## Agk, Acylglycerol kinase, mitochondrial, Mus musculus (entries 1 to 185 of 370)

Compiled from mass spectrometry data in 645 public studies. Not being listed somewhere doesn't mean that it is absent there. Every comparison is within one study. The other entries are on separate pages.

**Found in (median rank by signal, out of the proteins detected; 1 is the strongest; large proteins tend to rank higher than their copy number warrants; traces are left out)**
* cancer-associated fibroblasts  rank 530 of 5500 (1 study)
* N9 microglia  rank 620 of 6300 (1 study)
* hippocampal neurons  rank 720 of 7300 (2 studies, 640 to 800)
* mixed forebrain culture  rank 480 of 3300 (1 study)
* NSC-34 cells  rank 820 of 6300 (1 study)
* ML-1 cells  rank 880 of 7000 (1 study)
* prefrontal cortex  rank 790 of 5600 (4 studies, 760 to 1200)
* primary neurons  rank 1000 of 9200 (1 study)
* striatum  rank 790 of 5200 (8 studies, middle half 740 to 940)
* adipose tissue  rank 890 of 6500 (1 study)
* corpus callosum  rank 860 of 5100 (2 studies, 720 to 990)
* dentate gyrus  rank 830 of 4700 (1 study)
* small intestine epithelium  rank 860 of 4900 (1 study)
* B16 cells  rank 950 of 5600 (1 study)
* forebrain excitatory neurons  rank 870 of 4700 (1 study)
* gastric epithelial cells  rank 850 of 4400 (1 study)
* spinal cord neural stem cells  rank 950 of 5400 (1 study)
* brainstem  rank 750 of 3300 (1 study)
* hippocampus  rank 850 of 4200 (43 studies, middle half 720 to 1100)
* colon epithelium (Mus musculus with Citrobacter rodentium)  rank 1100 of 6300 (1 study)
* cerebral cortex  rank 900 of 4500 (15 studies, middle half 820 to 1100)
* ovary  rank 1100 of 6900 (2 studies, 650 to 1600)
* ventral tegmental area  rank 800 of 3200 (1 study)
* Y1 cells  rank 820 of 3400 (1 study)
* cardiomyocytes  rank 610 of 1800 (3 studies, 540 to 660)
* cultured hippocampal neurons  rank 960 of 4400 (1 study)
* thalamus  rank 1100 of 5200 (2 studies, 960 to 1200)
* MIN6 cells  rank 1100 of 5600 (2 studies, 950 to 1300)
* cortical neurons  rank 1100 of 5200 (8 studies, middle half 790 to 1300)
* brown adipose tissue  rank 1000 of 4600 (9 studies, middle half 860 to 1100)
* liver-recruited macrophages  rank 1000 of 4600 (1 study)
* LLC cells  rank 1100 of 5500 (1 study)
* hypothalamus  rank 1100 of 5000 (8 studies, middle half 1000 to 1200)
* brain  rank 1000 of 4400 (44 studies, middle half 870 to 1300)
* heart left ventricle  rank 1000 of 4200 (5 studies, 820 to 1800)
* left ventricle  rank 1100 of 4800 (5 studies, 800 to 1100)
* brain endothelial cells  rank 1100 of 4900 (4 studies, 1000 to 1500)
* embryo head  rank 1400 of 7400 (1 study)
* spleen B cells  rank 1200 of 5900 (2 studies, 1200 to 1300)
* diaphragm  rank 1300 of 6100 (1 study)
* glomeruli  rank 1600 of 9700 (1 study)
* cortex  rank 960 of 3400 (4 studies, 680 to 1400)
* olfactory bulb  rank 1000 of 3600 (3 studies, 850 to 1200)
* right ventricle  rank 1200 of 4800 (4 studies, 890 to 1300)
* left atrium  rank 1200 of 5300 (2 studies, 1200 to 1300)
* lymph node T cells  rank 1400 of 7000 (1 study)
* Neuro-2a cells  rank 1200 of 5200 (4 studies, 650 to 1800)
* naive CD8+ T cells  rank 1200 of 4700 (2 studies, 840 to 1500)
* spermatocytes  rank 1400 of 7000 (1 study)
* peritoneal mast cells  rank 1200 of 4700 (1 study)
* round spermatids  rank 1400 of 6100 (2 studies, 1100 to 1700)
* cardiac outflow tract  rank 1400 of 6200 (1 study)
* right atrium  rank 1300 of 5500 (2 studies, 1300 to 1400)
* heart  rank 1100 of 3700 (31 studies, middle half 890 to 1300)
* T cells  rank 1400 of 6100 (3 studies, 1400 to 3400)
* hippocampal CA pyramidal cell layer  rank 1100 of 3800 (1 study)
* cortical GFP-negative cells  rank 1100 of 3900 (2 studies, 350 to 1900)
* forebrain  rank 1600 of 7600 (1 study)
* astrocytes  rank 1500 of 6800 (2 studies, 1400 to 1700)
* cerebellum  rank 1300 of 4500 (10 studies, middle half 1100 to 1400)
* cortical astrocytes  rank 1500 of 6500 (1 study)
* frontal cortex  rank 1400 of 5400 (2 studies, 830 to 2000)
* thoracic aorta  rank 1700 of 7900 (1 study)
* motor cortex  rank 890 of 2100 (1 study)
* cortico-hippocampal neurons  rank 1200 of 3800 (1 study)
* spinal cord  rank 1100 of 3300 (4 studies, 600 to 1900)
* BV-2 cells  rank 1500 of 6200 (3 studies, 540 to 2500)
* thymus  rank 1700 of 7800 (3 studies, 1100 to 2100)
* kidney glomerulus  rank 1900 of 8800 (1 study)
* hematopoietic progenitor cells  rank 1600 of 6600 (1 study)
* hippocampal slice culture  rank 840 of 1800 (1 study)
* colon epithelial cells  rank 1500 of 5800 (4 studies, 1400 to 1800)
* kidney  rank 1400 of 5100 (26 studies, middle half 1000 to 1800)
* back skin dermis  rank 880 of 1900 (1 study)
* Hoxb8-derived macrophages  rank 1500 of 5100 (2 studies, 1200 to 1800)
* blood progenitor cells  rank 1900 of 8300 (1 study)
* ear dermis  rank 920 of 2000 (1 study)
* splenic red pulp macrophages  rank 1700 of 6400 (1 study)
* medial prefrontal cortex  rank 1000 of 2400 (1 study)
* nucleus accumbens  rank 900 of 1900 (3 studies, 790 to 1700)
* muscle stem cells  rank 1600 of 5900 (2 studies, 1500 to 1700)
* Pfa1 cells  rank 1300 of 4100 (1 study)
* gonadal white adipocytes  rank 1800 of 7600 (1 study)
* lung  rank 1600 of 6000 (16 studies, middle half 1500 to 2000)
* bone marrow  rank 1700 of 6200 (3 studies, 1100 to 3800)
* IMG microglial cells  rank 1900 of 7700 (2 studies, 1800 to 1900)
* aortic root  rank 1000 of 2400 (1 study)
* liver sinusoidal endothelial cells  rank 1700 of 6500 (1 study)
* MH22a cells  rank 1700 of 6300 (1 study)
* heart infarct border zone  rank 1200 of 2900 (1 study)
* activated B cells  rank 1900 of 7800 (2 studies, 1800 to 2100)
* caudate putamen  rank 830 of 1500 (1 study)
* lymph node fibroblastic reticular cells  rank 1100 of 2800 (1 study)
* medial forebrain bundle  rank 840 of 1500 (1 study)
* induced regulatory T cells  rank 1400 of 3800 (1 study)
* liver endothelial cells  rank 1400 of 4100 (1 study)
* cortical neurons (Mus musculus with West Nile virus)  rank 1500 of 4800 (1 study)
* sciatic nerve  rank 1800 of 6400 (5 studies, 1600 to 2500)
* B cells  rank 1800 of 6000 (3 studies, 1600 to 2400)
* mesangial cells  rank 1300 of 3500 (1 study)
* blood myeloid cells  rank 1800 of 6000 (1 study)
* distal colon  rank 1800 of 6000 (1 study)
* bone marrow inflammatory monocytes  rank 1900 of 6700 (1 study)
* bone marrow pro/pre-B cells  rank 1500 of 4200 (1 study)
* CD8+ T cells  rank 1900 of 6700 (12 studies, middle half 1200 to 2200)
* inhibitory forebrain neurons  rank 1400 of 3800 (1 study)
* dorsal root ganglion macrophages  rank 990 of 1900 (1 study)
* spinal cord stem cell cultures  rank 1600 of 4900 (1 study)
* superior mesenteric artery  rank 1100 of 2400 (1 study)
* CD4+ T cells  rank 1800 of 6100 (9 studies, middle half 1600 to 2400)
* dentate gyrus granule cell layer  rank 1400 of 3700 (1 study)
* dorsal root ganglion  rank 2100 of 7900 (3 studies, 820 to 2500)
* preCFU-E bone marrow progenitors  rank 1600 of 4400 (1 study)
* stomach  rank 2100 of 7700 (3 studies, 1900 to 2200)
* proximal colon  rank 1800 of 5900 (1 study)
* glomerular endothelial cells  rank 1500 of 4000 (1 study)
* B16-F10 cells  rank 2000 of 7400 (1 study)
* preMegE bone marrow progenitors  rank 1600 of 4200 (1 study)
* testis  rank 1800 of 5900 (7 studies, 1800 to 3300)
* pluripotent stem cells  rank 2000 of 7000 (1 study)
* naive CD4+ T cells  rank 1400 of 3500 (4 studies, 940 to 1800)
* lineage-negative bone marrow cells  rank 1500 of 4000 (1 study)
* spinal cord macrophages  rank 2200 of 8400 (1 study)
* osteoclasts  rank 1400 of 3400 (1 study)
* skeletal muscle fibers  rank 1000 of 1800 (1 study)
* neural retina  rank 1900 of 6200 (2 studies, 1900 to 2000)
* intestinal epithelial cells  rank 2100 of 7300 (1 study)
* hepatocytes  rank 2100 of 7100 (2 studies, 1800 to 2400)
* pancreatic islets  rank 2100 of 7200 (4 studies, 1700 to 3600)
* microglia  rank 1900 of 5600 (10 studies, middle half 1600 to 2500)
* C2C12 cells  rank 2000 of 6100 (2 studies, 1300 to 2600)
* natural killer cells  rank 1700 of 4600 (2 studies, 1600 to 1800)
* Hepa 1-6 cells  rank 2000 of 6100 (2 studies, 940 to 3000)
* activated CD4+ T cells  rank 1700 of 4600 (2 studies, 1600 to 1800)
* lung fibroblasts  rank 2100 of 7100 (1 study)
* skin  rank 1900 of 5400 (2 studies, 1100 to 2600)
* Ba/F3 cells  rank 1800 of 5300 (2 studies, 1600 to 2100)
* peritoneal macrophages  rank 2100 of 6800 (1 study)
* ventral mesencephalon  rank 980 of 1500 (1 study)
* spleen  rank 2100 of 6600 (11 studies, middle half 1700 to 2700)
* E0771 cells  rank 2000 of 6000 (1 study)
* spermatogonia  rank 2000 of 5900 (2 studies, 1600 to 2400)
* ileum  rank 2000 of 6100 (1 study)
* mini-oocytes  rank 2000 of 6000 (1 study)
* kidney tubules  rank 2000 of 6100 (2 studies, 1800 to 2300)
* cortical cultures (Mus musculus with Human alphaherpesvirus 1)  rank 1700 of 4100 (1 study)
* reprogrammed hepatocytes  rank 1600 of 3800 (1 study)
* jejunum  rank 2300 of 7600 (2 studies, 1800 to 2800)
* retina  rank 1800 of 4600 (8 studies, middle half 1400 to 2100)
* 3T3-L1 adipocytes  rank 1400 of 3000 (1 study)
* fibroblasts  rank 2100 of 6400 (2 studies, 1600 to 2700)
* AML12 cells  rank 1700 of 4100 (3 studies, 1600 to 2500)
* epididymal white adipose tissue  rank 2000 of 5500 (4 studies, 1300 to 2600)
* large intestine  rank 2300 of 7300 (1 study)
* CGR8 cells  rank 2100 of 6000 (1 study)
* embryonic stem cells  rank 1900 of 5000 (23 studies, middle half 1700 to 2500)
* soleus muscle  rank 1900 of 4900 (4 studies, 1100 to 2500)
* bone marrow-derived macrophages  rank 2000 of 5600 (10 studies, middle half 1800 to 2200)
* bEnd.3 cells  rank 2000 of 5300 (2 studies, 1200 to 2700)
* marginal zone B cells  rank 1900 of 4900 (1 study)
* cultured microglia  rank 2300 of 7000 (1 study)
* cortical cultures  rank 1800 of 4200 (1 study)
* splenic marginal zone B cells  rank 1900 of 4900 (1 study)
* glomerulus  rank 2000 of 5100 (4 studies, 900 to 4100)
* neural stem cells  rank 2200 of 6500 (2 studies, 1900 to 2500)
* J774A.1 cells  rank 2100 of 5900 (1 study)
* cytotoxic T cells  rank 2200 of 6600 (5 studies, 2000 to 2800)
* C2C12 myotubes  rank 2000 of 5300 (2 studies, 1700 to 2400)
* Th17 cells  rank 1900 of 4600 (2 studies, 1700 to 2000)
* paw skin  rank 2300 of 6900 (2 studies, 2200 to 2400)
* lung tumor  rank 2000 of 5000 (2 studies, 1800 to 2200)
* circle of Willis  rank 1800 of 4000 (1 study)
* Purkinje cells  rank 1500 of 2600 (1 study)
* subcutaneous white adipose tissue  rank 2200 of 6100 (3 studies, 2100 to 2700)
* tibialis anterior muscle  rank 1600 of 3000 (1 study)
* head  rank 2200 of 5800 (1 study)
* podocytes  rank 2200 of 5500 (2 studies, 1400 to 3000)
* activated splenocytes  rank 2100 of 5000 (1 study)
* macrophages  rank 2200 of 5500 (2 studies)
* tendon  rank 1800 of 3600 (1 study)
* kidney (Mus musculus with Mouse kidney parvovirus)  rank 1400 of 2100 (1 study)
* primary hepatocytes  rank 2100 of 4900 (2 studies, 1700 to 2500)
* immortalized macrophages  rank 2100 of 4900 (1 study)
* skeletal muscle  rank 1800 of 3500 (10 studies, middle half 1600 to 2200)
* mast cells  rank 2500 of 6600 (1 study)